Mus musculus Opa1 Dynamin-like GTPase OPA1, mitochondrial [P58281] (entries 1 to 231 of 463)

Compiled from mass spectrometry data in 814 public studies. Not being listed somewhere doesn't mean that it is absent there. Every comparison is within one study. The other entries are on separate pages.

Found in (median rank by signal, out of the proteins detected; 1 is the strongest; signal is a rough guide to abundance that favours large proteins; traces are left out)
- cultured hippocampal neurons | #110 of 4400 (1 study)
- colon epithelium (Mus musculus with Citrobacter rodentium) | #150 of 6300 (1 study)
- diaphragm | #160 of 6100 (1 study)
- prefrontal cortex | #160 of 5600 (4 studies, 120 to 320)
- mixed forebrain culture | #160 of 3300 (1 study)
- Purkinje cells | #140 of 2600 (1 study)
- ventral tegmental area | #190 of 3200 (1 study)
- heart infarct border zone | #200 of 2900 (1 study)
- NSC-34 cells | #290 of 6300 (1 study)
- thalamus | #260 of 5200 (2 studies, 190 to 340)
- forebrain | #300 of 4700 (2 studies, 190 to 400)
- left atrium | #320 of 5300 (2 studies, 190 to 440)
- right ventricle | #300 of 4800 (4 studies, 170 to 450)
- left ventricle | #300 of 4700 (6 studies, 150 to 480)
- brain | #290 of 4400 (44 studies, middle half 190 to 620)
- cortical neurons (Mus musculus with West Nile virus) | #310 of 4800 (1 study)
- gastric epithelial cells | #300 of 4400 (1 study)
- cerebral cortex | #310 of 4400 (16 studies, middle half 220 to 520)
- right atrium | #360 of 5500 (2 studies, 230 to 500)
- striatum | #340 of 4700 (11 studies, middle half 230 to 430)
- colon epithelial cells | #360 of 4700 (5 studies, 260 to 1300)
- heart | #310 of 3400 (38 studies, middle half 210 to 480)
- hippocampus | #360 of 4100 (46 studies, middle half 250 to 580)
- lung fibroblasts | #490 of 7100 (1 study)
- kidney tubules | #450 of 6100 (2 studies, 440 to 460)
- B16-F10 cells | #500 of 7400 (1 study)
- cortex | #300 of 2500 (5 studies, 200 to 1100)
- circle of Willis | #380 of 4000 (1 study)
- hippocampal slice culture | #260 of 1800 (1 study)
- heart left ventricle | #310 of 2500 (8 studies, middle half 180 to 400)
- cardiomyocytes | #250 of 1600 (4 studies, 130 to 330)
- motor cortex | #300 of 2100 (1 study)
- glomeruli | #660 of 9700 (1 study)
- quadriceps muscle | #370 of 3100 (3 studies, 310 to 1300)
- muscle | #400 of 3500 (3 studies, 230 to 520)
- embryo head | #580 of 7400 (1 study)
- N9 microglia | #550 of 6300 (1 study)
- caudate putamen | #270 of 1500 (1 study)
- corpus callosum | #510 of 5100 (2 studies, 290 to 740)
- kidney | #500 of 4800 (28 studies, middle half 310 to 720)
- medial prefrontal cortex | #360 of 2400 (1 study)
- brown adipose tissue | #460 of 3800 (12 studies, middle half 190 to 500)
- podocytes | #560 of 5500 (2 studies, 430 to 680)
- MII oocytes | #550 of 5200 (3 studies, 390 to 870)
- B16 cells | #580 of 5600 (1 study)
- frontal cortex | #510 of 4200 (3 studies, 400 to 610)
- cortical astrocytes | #630 of 6500 (1 study)
- hippocampal CA pyramidal cell layer | #480 of 3800 (1 study)
- intestine | #680 of 7600 (3 studies, 680 to 3400)
- olfactory bulb | #480 of 3600 (3 studies, 290 to 540)
- hypothalamus | #570 of 5000 (8 studies, middle half 350 to 690)
- dorsal root ganglion macrophages | #360 of 1900 (1 study)
- germinal vesicle oocytes | #510 of 3800 (2 studies, 400 to 620)
- reprogrammed hepatocytes | #530 of 3800 (1 study)
- forebrain excitatory neurons | #590 of 4700 (1 study)
- ventral mesencephalon | #340 of 1500 (1 study)
- KP-1 cells | #530 of 3600 (1 study)
- spinal cord neural stem cells | #640 of 5400 (1 study)
- late 2-cell embryo | #640 of 5200 (2 studies, 440 to 830)
- cerebral microvessels | #430 of 2300 (1 study)
- type II pneumocytes | #360 of 1600 (1 study)
- Y1 cells | #530 of 3400 (1 study)
- muscle-tendon junction | #540 of 3400 (1 study)
- medial forebrain bundle | #350 of 1500 (1 study)
- nucleus accumbens | #380 of 1700 (4 studies, 130 to 610)
- neural retina | #740 of 6200 (2 studies, 430 to 1000)
- mesangial cells | #560 of 3500 (1 study)
- cerebellum | #640 of 4500 (10 studies, middle half 490 to 850)
- full-grown oocytes | #550 of 3200 (2 studies, 400 to 700)
- late 1-cell embryo | #710 of 5200 (2 studies, 530 to 890)
- fibroblasts | #820 of 6400 (2 studies, 540 to 1100)
- Hoxb8-FL cells | #520 of 2600 (1 study)
- cortico-hippocampal neurons | #650 of 3800 (1 study)
- primary neurons | #750 of 5000 (2 studies, 560 to 940)
- pancreatic islets | #810 of 5700 (6 studies, 470 to 1300)
- KPK cells | #640 of 3700 (1 study)
- glomerular endothelial cells | #680 of 4000 (1 study)
- ML-1 cells | #900 of 7000 (1 study)
- hippocampal neurons | #920 of 7300 (2 studies, 600 to 1200)
- lymph node T cells | #900 of 7000 (1 study)
- 1-cell embryo | #490 of 2000 (2 studies, 350 to 630)
- B cells | #850 of 6000 (3 studies, 750 to 1200)
- 8-cell embryo | #480 of 1900 (4 studies, 330 to 810)
- cortical neurons | #770 of 4900 (9 studies, middle half 410 to 1000)
- 2-cell embryo | #480 of 1800 (2 studies, 330 to 630)
- liver sinusoidal endothelial cells | #900 of 6500 (1 study)
- LM3 cells | #860 of 5800 (1 study)
- LLC cells | #840 of 5500 (1 study)
- pluripotent stem cells | #960 of 7000 (1 study)
- dentate gyrus granule cell layer | #710 of 3700 (1 study)
- 4-cell embryo | #480 of 1700 (4 studies, 350 to 860)
- retina | #650 of 3100 (15 studies, middle half 330 to 1300)
- kidney medullary cells | #770 of 4200 (1 study)
- mini-oocytes | #920 of 6000 (1 study)
- spermatocytes | #990 of 7000 (1 study)
- glomerulus | #860 of 5100 (4 studies, 330 to 1900)
- spinal cord stem cell cultures | #850 of 4900 (1 study)
- liver endothelial cells | #780 of 4100 (1 study)
- adipose tissue | #990 of 6500 (1 study)
- distal colon | #980 of 6000 (1 study)
- alveolar type 2 cells | #770 of 3700 (1 study)
- oocytes and preimplantation embryos | #650 of 2600 (1 study)
- osteoclasts | #740 of 3400 (1 study)
- T cells | #1000 of 6100 (3 studies, 920 to 2900)
- blood progenitor cells | #1200 of 8300 (1 study)
- proximal colon | #1000 of 5900 (1 study)
- extensor digitorum longus muscle | #760 of 3400 (2 studies, 740 to 770)
- dorsal root ganglion | #1200 of 7900 (3 studies, 110 to 1200)
- hepatocytes | #820 of 3900 (5 studies, 410 to 1700)
- dentate gyrus | #830 of 3800 (2 studies, 500 to 1200)
- oocytes | #610 of 2000 (9 studies, middle half 390 to 650)
- soleus muscle | #920 of 4500 (6 studies, 740 to 1500)
- spleen B cells | #1100 of 5900 (2 studies)
- spinal cord | #780 of 3300 (5 studies, 230 to 1600)
- kidney glomerulus | #1300 of 8800 (1 study)
- Th2 cells | #1200 of 7200 (2 studies, 670 to 1700)
- peritoneal mast cells | #960 of 4700 (1 study)
- blastocyst | #930 of 4300 (4 studies, 660 to 1200)
- liver | #990 of 4800 (88 studies, middle half 580 to 1400)
- tendon | #780 of 3000 (2 studies, 750 to 810)
- submandibular gland | #890 of 3900 (1 study)
- skeletal muscle fibers | #580 of 1700 (2 studies, 350 to 810)
- Neuro-2a cells | #1200 of 6900 (3 studies, 1200 to 2100)
- brainstem | #830 of 3300 (1 study)
- mIMCD-3 cells | #1000 of 5100 (2 studies, 900 to 1200)
- lineage-negative bone marrow cells | #930 of 4000 (1 study)
- preosteoclasts | #1100 of 5600 (1 study)
- inhibitory forebrain neurons | #900 of 3800 (1 study)
- aortic arch | #610 of 1700 (1 study)
- morula | #750 of 2400 (4 studies, 390 to 950)
- skeletal muscle | #880 of 3300 (15 studies, middle half 440 to 1100)
- metaphase II oocytes | #620 of 1600 (1 study)
- brain endothelial cells | #1000 of 4300 (5 studies, 410 to 1300)
- thoracic aorta | #1400 of 7900 (1 study)
- peritoneal exudate cells | #1100 of 4700 (1 study)
- intestinal epithelial cells | #1400 of 7300 (1 study)
- lung tumor | #1200 of 5500 (1 study)
- EpH4 cells | #690 of 1800 (1 study)
- astrocytes | #1400 of 6800 (2 studies, 810 to 1900)
- activated B cells | #1500 of 7800 (2 studies, 1300 to 1600)
- ileum | #1100 of 3800 (2 studies, 950 to 1200)
- splenic red pulp macrophages | #1400 of 6400 (1 study)
- liver-recruited macrophages | #1200 of 4600 (1 study)
- preCFU-E bone marrow progenitors | #1100 of 4400 (1 study)
- ear dermis | #770 of 2000 (1 study)
- AML cells | #1300 of 5600 (1 study)
- aorta | #1200 of 4400 (3 studies, 850 to 1900)
- naive CD8+ T cells | #1200 of 4700 (2 studies, 1100 to 1400)
- large intestine | #1500 of 7300 (1 study)
- MIN6 cells | #1300 of 5600 (2 studies, 950 to 1700)
- somites | #1500 of 7500 (1 study)
- embryo | #1300 of 5400 (2 studies, 780 to 1800)
- sperm | #1200 of 4200 (3 studies, 1100 to 1900)
- gastrocnemius muscle | #1000 of 3100 (6 studies, 590 to 1200)
- Th17 cells | #1400 of 6000 (1 study)
- activated CD4+ T cells | #1200 of 4600 (2 studies, 680 to 1800)
- alveolar macrophages | #1200 of 4000 (1 study)
- cardiac endothelial cells | #840 of 2100 (1 study)
- GT1-7 cells | #1100 of 3700 (1 study)
- microglia | #1400 of 6000 (9 studies, middle half 1000 to 1600)
- naive CD4+ T cells | #1100 of 3500 (4 studies, 800 to 1500)
- anterior presomitic mesoderm | #1600 of 7500 (1 study)
- spleen | #1500 of 6600 (11 studies, middle half 920 to 2300)
- triceps brachii muscle | #840 of 2000 (1 study)
- posterior presomitic mesoderm | #1600 of 7400 (1 study)
- tibialis anterior muscle | #840 of 2000 (3 studies, 680 to 1200)
- back skin | #1100 of 3600 (1 study)
- lung | #1400 of 5400 (18 studies, middle half 860 to 2100)
- Ba/F3 cells | #1300 of 4900 (3 studies, 1100 to 1900)
- back skin dermis | #830 of 1900 (1 study)
- activated splenocytes | #1400 of 5000 (1 study)
- lung adenocarcinoma cells | #1400 of 5500 (1 study)
- preMegE bone marrow progenitors | #1300 of 4200 (1 study)
- bone marrow pro/pre-B cells | #1200 of 4200 (1 study)
- epididymal white adipose tissue | #1300 of 4800 (5 studies, 740 to 4000)
- gonadal adipose tissue | #1600 of 6400 (1 study)
- spinal cord macrophages | #1800 of 8400 (1 study)
- testis | #1400 of 5500 (8 studies, middle half 1200 to 1600)
- stomach | #1700 of 7700 (3 studies, 1100 to 2500)
- immortalized macrophages | #1400 of 4900 (1 study)
- retinal progenitor cells | #1400 of 4700 (1 study)
- cecum | #1300 of 4200 (1 study)
- sublingual gland | #1200 of 3900 (1 study)
- femur | #1600 of 6200 (1 study)
- peritoneal macrophages | #1600 of 6800 (1 study)
- spermatogonia | #1500 of 5900 (2 studies, 1500 to 1600)
- E0771 cells | #1600 of 6000 (1 study)
- colon | #1200 of 3700 (10 studies, middle half 1100 to 1500)
- muscle satellite cells | #1100 of 2700 (1 study)
- colon (Mus musculus with Citrobacter rodentium) | #1400 of 4700 (1 study)
- colon enterocytes | #800 of 1500 (1 study)
- sciatic nerve | #1600 of 6400 (5 studies, 510 to 1800)
- forearm bone | #1600 of 6400 (1 study)
- head | #1600 of 5800 (1 study)
- pericytes | #1500 of 5000 (1 study)
- bEnd.3 cells | #1500 of 5300 (2 studies, 850 to 2200)
- pelvis | #1600 of 6100 (1 study)
- kidney (Mus musculus with Mouse kidney parvovirus) | #960 of 2100 (1 study)
- pancreas | #1800 of 7000 (3 studies, 1200 to 2200)
- primary myoblasts | #1500 of 5000 (2 studies, 820 to 2200)
- thymus | #1900 of 7800 (3 studies, 1200 to 2500)
- blood basophils | #1300 of 3700 (1 study)
- primary hepatocytes | #1500 of 4900 (2 studies, 1400 to 1600)
- intestinal organoids | #1500 of 4600 (3 studies, 1000 to 2300)
- intestinal smooth muscle | #670 of 960 (1 study)
- embryonic stem cells | #1500 of 5000 (25 studies, middle half 1400 to 2000)
- small intestine epithelium | #1400 of 4200 (2 studies)
- ovary | #1800 of 6900 (2 studies, 1000 to 2600)
- cortical thymic epithelial cells | #1200 of 2900 (1 study)
- skin fibroblasts | #1600 of 5400 (1 study)
- subcutaneous adipose tissue | #1800 of 6200 (2 studies, 1200 to 2300)
- cortical cultures (Mus musculus with Human alphaherpesvirus 1) | #1400 of 4100 (1 study)
- lacrimal gland | #860 of 1500 (1 study)
- lung tumor-derived cells | #950 of 1800 (1 study)
- visceral adipose tissue | #1800 of 6300 (2 studies, 1300 to 2300)
- marginal zone B cells | #1600 of 4900 (1 study)
- splenic marginal zone B cells | #1600 of 4900 (1 study)
- CLU177 cells | #1400 of 4100 (1 study)
- embryonic cerebral cortex | #1800 of 6200 (2 studies, 1600 to 1900)
- MH22a cells | #1800 of 6300 (1 study)
- aortic root | #1100 of 2400 (1 study)
- CD8+ T cells | #1800 of 6500 (14 studies, middle half 1400 to 2600)
- forepaw | #1300 of 3500 (1 study)
- NIH-3T3 cells | #1700 of 5300 (6 studies, 1100 to 2300)
- cancer-associated fibroblasts | #1700 of 5500 (1 study)
- MutuDC cells | #1800 of 6400 (1 study)
- MEF cells | #1600 of 5100 (1 study)
- gastruloids | #1600 of 5000 (1 study)
- cortical cultures | #1500 of 4200 (1 study)
- colon absorptive progenitor cells | #940 of 1600 (1 study)
- natural killer cells | #1600 of 4600 (2 studies, 990 to 2100)